PPIL2 (RING-type E3 ubiquitin-protein ligase PPIL2), Homo sapiens (entries 1 to 227 of 455)

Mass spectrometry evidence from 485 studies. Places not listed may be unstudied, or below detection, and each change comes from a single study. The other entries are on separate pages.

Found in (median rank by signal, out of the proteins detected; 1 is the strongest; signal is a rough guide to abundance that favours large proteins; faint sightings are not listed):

• D283 Med cells: #1700 of 9600 (1 study)
• OCI-Ly1 cells: #1600 of 7900 (1 study)
• 1BR3-hTERT cells: #1600 of 7400 (1 study)
• K562 cells: #1400 of 6000 (22 studies, middle half 1100 to 1700)
• Merkel cell carcinoma xenograft tumor (Homo sapiens with Mus musculus): #1900 of 11000 (1 study)
• NALM-6 cells: #1800 of 8100 (1 study)
• H460 cells: #1700 of 6500 (1 study)
• Flp-In 293 cells: #1800 of 7700 (1 study)
• Flp-In T-REx 293 cells: #1900 of 8300 (1 study)
• urothelial cells (Homo sapiens with BK polyomavirus): #1800 of 7500 (1 study)
• renal proximal tubular epithelial cells: #1800 of 7500 (1 study)
• urothelial cells: #1900 of 7500 (1 study)
• renal proximal tubular epithelial cells (Homo sapiens with BK polyomavirus): #1900 of 7500 (1 study)
• TEX cells: #1800 of 6800 (1 study)
• SEM cells: #2000 of 8100 (1 study)
• iPSC-derived neuronal cells: #2000 of 7600 (1 study)
• RC-K8 cells: #2000 of 7800 (1 study)
• Hep3B2.1-7 cells: #1900 of 6600 (1 study)
• MEL202 R625G-DEG cells: #2200 of 7900 (1 study)
• K029A cells: #1900 of 6300 (1 study)
• AC16 cells: #2000 of 6500 (2 studies, 310 to 3700)
• neurons: #1900 of 5800 (1 study)
• double-positive cells: #1900 of 5800 (1 study)
• LS180 cells: #2700 of 11000 (1 study)
• SK-MEL-28 cells: #2700 of 11000 (1 study)
• acute myeloid leukemia cells: #1700 of 4300 (1 study)
• embryoid bodies: #2300 of 7200 (1 study)
• CD4+ T cells: #2400 of 7700 (2 studies, 1900 to 2900)
• TIG-3 cells: #2200 of 6700 (1 study)
• C-28/I2 cells: #1700 of 3800 (1 study)
• KM12 cells: #2300 of 6700 (1 study)
• HaCaT cells: #2600 of 8400 (3 studies, 2100 to 4000)
• MUTZ-3 cells: #1900 of 4200 (1 study)
• memory T cells: #2200 of 5500 (1 study)
• fibroblasts (Homo sapiens with Human betaherpesvirus 5): #2500 of 6900 (1 study)
• NCI-H1568 cells: #2600 of 7200 (1 study)
• HFFF2 cells (Homo sapiens with Human betaherpesvirus 5): #2600 of 6800 (1 study)
• HaCaT cells (Homo sapiens with Human alphaherpesvirus 1): #2400 of 5800 (1 study)
• CD34+ hematopoietic stem/progenitor cells: #2600 of 7000 (1 study)
• 293T cells (Homo sapiens with Severe acute respiratory syndrome coronavirus 2): #2700 of 7600 (1 study)
• HT-1080 cells: #2900 of 8500 (2 studies, 2800 to 3000)
• Ishikawa cells: #2600 of 6800 (1 study)
• 293T cells: #2700 of 7600 (1 study)
• Calu-3 cells (Homo sapiens with Severe acute respiratory syndrome coronavirus 2): #2800 of 7400 (3 studies, 2600 to 3500)
• LNCaP AI cells: #2600 of 6700 (1 study)
• SNU-423 cells: #2600 of 6600 (1 study)
• giant cell tumor of bone cells: #2700 of 7000 (1 study)
• KBM-7 cells: #2800 of 7500 (1 study)
• HFFF-TERT fibroblasts: #2700 of 6900 (2 studies, 1800 to 3600)
• T2 cells: #2200 of 4700 (1 study)
• lung tumor: #2700 of 6800 (2 studies, 1200 to 4200)
• Huh7 cells: #2800 of 7600 (7 studies, 2400 to 5400)
• fibroblasts (Homo sapiens with Murine respirovirus): #2800 of 7300 (1 study)
• MOLT-4 cells: #2500 of 5600 (2 studies, 2400 to 2500)
• SW1990 cells: #2800 of 7000 (1 study)
• iPSC-derived neural cells: #3000 of 8300 (1 study)
• SK-MEL-2 cells: #2700 of 6600 (1 study)
• HFFF2 cells: #2700 of 6700 (1 study)
• HFFF-TERT fibroblasts (Homo sapiens with Human betaherpesvirus 5): #2800 of 7000 (2 studies, 2400 to 3100)
• mesenchymal stem cells: #2800 of 7200 (2 studies, 2600 to 3000)
• N/TERT-1 keratinocytes: #2800 of 6900 (1 study)
• Huh7 cells (Homo sapiens with MERS coronavirus): #2800 of 6900 (1 study)
• HL-60 cells: #2600 of 5700 (3 studies, 920 to 3200)
• 1321N1 cells: #3500 of 11000 (1 study)
• naive T cells: #2500 of 5400 (1 study)
• HFFF-TERT fibroblasts (Homo sapiens with Vaccinia virus): #2800 of 6900 (2 studies, 1900 to 3800)
• iPSC-derived midbrain progenitor cells: #2800 of 6700 (1 study)
• fibroblasts: #2900 of 7000 (4 studies, 2600 to 3300)
• SNU-C5 cells (Homo sapiens with Escherichia coli): #3300 of 9100 (1 study)
• A549 cells (Homo sapiens with Simian adenovirus Y25 with Severe acute respiratory syndrome coronavirus 2): #2700 of 6400 (1 study)
• mesangial cells: #2800 of 6800 (1 study)
• BE(2)-C cells: #2500 of 5400 (2 studies, 1200 to 3900)
• iPSC-derived cardiomyocytes: #3200 of 8600 (2 studies, 2500 to 3900)
• NCI-H929 cells: #3200 of 8500 (1 study)
• U2OS cells: #2800 of 6600 (13 studies, middle half 1900 to 3400)
• cultured breast cell line: #2900 of 6900 (1 study)
• HepG2 cells: #3000 of 7400 (14 studies, middle half 2100 to 3700)
• melanoma cells: #3000 of 7400 (1 study)
• UPMM2 cells: #1900 of 3000 (1 study)
• 451Lu cells: #2200 of 4000 (1 study)
• vertebra bone marrow: #2600 of 5400 (1 study)
• spleen: #2000 of 3200 (1 study)
• embryonic stem cells: #3000 of 7200 (5 studies, 2400 to 3300)
• A549-ACE2 cells: #2700 of 5700 (2 studies, 2300 to 3000)
• ML-2 cells: #2700 of 5800 (1 study)
• Calu-3 cells: #3100 of 7400 (2 studies, 2700 to 3400)
• JJN-3 cells: #3300 of 8400 (1 study)
• osteosarcoma cells: #3000 of 7100 (1 study)
• RKO cells: #3000 of 7000 (5 studies, 2500 to 3600)
• OCI-AML5 cells: #2700 of 5900 (1 study)
• Huh7 cells (Homo sapiens with SARS coronavirus): #2900 of 6500 (1 study)
• liver sinusoidal endothelial cells: #3000 of 6800 (1 study)
• KYSE-270 cells: #3300 of 8300 (1 study)
• skin fibroblasts: #3000 of 6700 (2 studies, 2900 to 3000)
• GSC456 glioblastoma stem cells: #3000 of 7000 (1 study)
• SNU-C5 cells: #3200 of 8000 (1 study)
• Huh7 cells (Homo sapiens with Severe acute respiratory syndrome coronavirus 2): #2800 of 5900 (2 studies, 2700 to 2900)
• KM12C cells: #3000 of 6800 (1 study)
• peripheral blood mononuclear cells: #2800 of 6100 (4 studies, 2300 to 4200)
• CD4+CCR6+ T cells: #2600 of 5000 (1 study)
• DAOY cells: #2800 of 5900 (2 studies, 2500 to 3200)
• GP2d cells: #2900 of 6200 (1 study)
• HEK293 cells: #3100 of 7100 (30 studies, middle half 2700 to 3900)
• SW1463 cells: #3500 of 8600 (1 study)
• A549-hACE2 cells: #3100 of 6700 (1 study)
• MCF-7 cells: #3100 of 7000 (14 studies, middle half 2400 to 3600)
• LM2 cells: #3200 of 7400 (1 study)
• iPSC-derived macrophages: #3600 of 9100 (1 study)
• KG-1a cells: #2900 of 6000 (1 study)
• SH-SY5Y cells: #3400 of 8400 (9 studies, middle half 2500 to 3700)
• A549-hACE2 cells (Homo sapiens with Severe acute respiratory syndrome coronavirus 2): #3100 of 6700 (1 study)
• Caco-2 cells (Homo sapiens with Severe acute respiratory syndrome coronavirus 2): #3200 of 7400 (1 study)
• CaOV3 cells: #2700 of 5000 (1 study)
• bone marrow mesenchymal stem cells: #3200 of 7100 (1 study)
• HMC3 cells: #3400 of 8100 (2 studies, 3000 to 3800)
• A2780 cells: #3300 of 7600 (2 studies, 2600 to 4000)
• A375R cells: #2900 of 5600 (1 study)
• U-937 cells: #3000 of 6100 (4 studies, 2300 to 3200)
• MDA-MB-468 cells: #3600 of 8800 (2 studies, 3100 to 4100)
• BT-549 cells: #3200 of 7000 (3 studies, 3000 to 4300)
• Ramos cells: #3100 of 6600 (3 studies, 2500 to 4400)
• Burkitt lymphoma tumor: #2700 of 4900 (1 study)
• SD-1 cells: #2900 of 5700 (1 study)
• A549-ACE2 cells (Homo sapiens with Severe acute respiratory syndrome coronavirus 2): #3000 of 5700 (2 studies, 2700 to 3200)
• induced pluripotent stem cells: #3500 of 7800 (12 studies, middle half 2800 to 4100)
• HEK293T cells: #3100 of 6300 (25 studies, middle half 2500 to 3800)
• HAP1 cells: #3300 of 7100 (10 studies, middle half 2400 to 3700)
• COR-L24 cells: #3700 of 8500 (1 study)
• PL-21 cells: #3000 of 5700 (1 study)
• SW620 cells: #3300 of 6800 (3 studies, 2900 to 4100)
• MM.1S cells: #3300 of 6900 (4 studies, 3100 to 3500)
• colorectal cancer organoids: #3100 of 6200 (3 studies, 1900 to 3800)
• enteroids: #3200 of 6300 (1 study)
• MD55A3 cells: #3500 of 7700 (1 study)
• SUM159PT cells: #3300 of 6800 (2 studies, 2900 to 3700)
• MCF7 and T47D cells: #3500 of 7400 (1 study)
• neural progenitor cells: #3400 of 7300 (3 studies, 2300 to 3600)
• esophagus: #2700 of 4600 (2 studies, 1700 to 3800)
• MV4-11 cells: #3200 of 6300 (6 studies, 2200 to 3700)
• OE33 cells: #3000 of 5500 (1 study)
• SK-MEL-147 cells: #3600 of 8000 (1 study)
• lymphoma cell lines: #3900 of 9100 (1 study)
• MAST109 cells: #3800 of 8700 (1 study)
• BT-474 cells: #3200 of 6100 (3 studies, 3100 to 4300)
• KG-1 cells: #3200 of 6000 (1 study)
• A375 cells: #3400 of 6800 (7 studies, 2800 to 4800)
• pancreas: #3200 of 6200 (1 study)
• iPSC-derived neurons: #3400 of 6900 (3 studies, 2200 to 4200)
• hTERT RPE-1 cells: #3600 of 7800 (2 studies, 3000 to 4200)
• HMy2.C1R cells: #3600 of 7700 (1 study)
• HFFF-TERT fibroblasts (Homo sapiens with human cytomegalovirus): #3100 of 5800 (1 study)
• SKM-1 cells: #3200 of 6000 (1 study)
• SIG-M5 cells: #3100 of 5800 (1 study)
• PLB-985 cells: #3200 of 5900 (1 study)
• OV81.2 cells: #3500 of 7200 (1 study)
• NB4 cells: #3200 of 6000 (1 study)
• Caco-2 cells: #3200 of 6000 (4 studies, 2900 to 3800)
• Mast97 cells: #3900 of 8700 (1 study)
• T-REx-293 cells: #3500 of 7100 (2 studies, 3500 to 3600)
• HPAC cells: #3300 of 6100 (1 study)
• U1 cells (Homo sapiens with Human immunodeficiency virus 1): #3400 of 6400 (1 study)
• THP-1 cells: #3300 of 6100 (7 studies, 1200 to 4400)
• OCI-AML2 cells: #3300 of 6100 (1 study)
• osteoblasts: #3600 of 7100 (1 study)
• Kasumi-1 cells: #3300 of 5900 (1 study)
• dermal microvascular endothelial cells: #3500 of 6700 (2 studies, 2600 to 4400)
• A673 cells: #3400 of 6300 (1 study)
• NB1 cells: #3900 of 8300 (2 studies, 2900 to 4900)
• A-498 cells: #3700 of 7400 (1 study)
• Jurkat cells: #3700 of 7500 (9 studies, middle half 3200 to 4200)
• foreskin fibroblasts: #3700 of 7200 (1 study)
• AsPC-1 cells: #3500 of 6700 (1 study)
• medulloblastoma tumor: #3900 of 8300 (1 study)
• U-87 MG cells: #3800 of 7900 (2 studies, 3500 to 4100)
• mobilized peripheral blood CD34+ cells: #3900 of 8300 (1 study)
• iPSC-derived cardiac cells: #3600 of 6800 (1 study)
• trophectoderm-like cells: #4000 of 8600 (1 study)
• HEL92.1.7 cells: #3300 of 5800 (1 study)
• EOL-1 cells: #3300 of 5900 (1 study)
• ovarian clear cell carcinoma cells: #3400 of 6100 (1 study)
• HCT116 cells: #3600 of 6700 (13 studies, middle half 2900 to 4100)
• colon organoids: #3700 of 7500 (1 study)
• medulloblastoma: #3800 of 7700 (2 studies, 3700 to 3900)
• SET-2 cells: #3300 of 5900 (1 study)
• HT-29 cells: #4000 of 8300 (4 studies, 2900 to 4800)
• cancer cell lines: #3600 of 6900 (2 studies, 3500 to 3800)
• AML cells: #3400 of 6000 (3 studies, 3300 to 4100)
• DLD-1 cells: #3600 of 6600 (5 studies, 1600 to 4000)
• H9 embryonic stem cells: #3000 of 4600 (1 study)
• SU.86.86 cells: #3900 of 7900 (1 study)
• iPSC-derived microglia: #3600 of 6700 (2 studies)
• OPM-2 cells: #4000 of 8100 (1 study)
• leukemic stem/progenitor cells: #3900 of 7800 (1 study)
• GAMG cells: #3700 of 7000 (2 studies, 3400 to 4000)
• AML blasts: #3400 of 5800 (2 studies, 3200 to 3500)
• HEK293T cells (Homo sapiens with Severe acute respiratory syndrome coronavirus 2): #3200 of 5200 (1 study)
• MIA PaCa-2 cells: #3500 of 6100 (5 studies, 2500 to 3800)
• T cells: #3100 of 4900 (2 studies, 3000 to 3300)
• breast: #3400 of 5900 (1 study)
• WM239A cells: #3800 of 7200 (1 study)
• T47D cells: #3400 of 5800 (2 studies, 3100 to 3700)
• MEG-01 cells: #3900 of 7400 (1 study)
• skin tumor: #3600 of 6500 (1 study)
• peripheral blood leukemia cells: #3400 of 5600 (3 studies, 2900 to 3600)
• colon goblet cells: #3700 of 6800 (1 study)
• fibroblasts (Homo sapiens with human cytomegalovirus): #3700 of 6600 (1 study)
• naive pluripotent stem cells: #3000 of 4300 (1 study)
• RS4;11 cells: #3500 of 5800 (1 study)
• peripheral blood AML blasts: #3400 of 5500 (1 study)
• telencephalic organoids: #3500 of 5900 (1 study)
• tumor: #3600 of 6200 (1 study)
• colon cancer cells: #3600 of 6100 (1 study)
• 22Rv1 cells: #3200 of 5100 (5 studies, 2200 to 4200)
• OV231 cells: #3900 of 7200 (1 study)
• CD8+ CAR-T cells: #3600 of 6400 (1 study)
• UT-7 cells: #3500 of 5900 (1 study)
• HEK293 Flp-In cells: #4200 of 8400 (1 study)
• Hs 578T cells: #3500 of 5600 (2 studies, 3200 to 3700)
• VCaP cells: #3700 of 6300 (2 studies, 3500 to 3800)
• OCI-AML3 cells: #3600 of 6000 (1 study)
• OVCAR-3 cells: #4300 of 8700 (2 studies, 4200 to 4500)
• MOLM-13 cells: #3600 of 5800 (3 studies, 1800 to 3800)
• aortic endothelial cells: #4300 of 8600 (1 study)
• cerebral organoids: #4100 of 7500 (3 studies, 3200 to 4300)
• DU145 cells: #3700 of 6000 (1 study)
• blood neutrophils: #3400 of 5000 (1 study)
• pelvis bone marrow: #3500 of 5500 (1 study)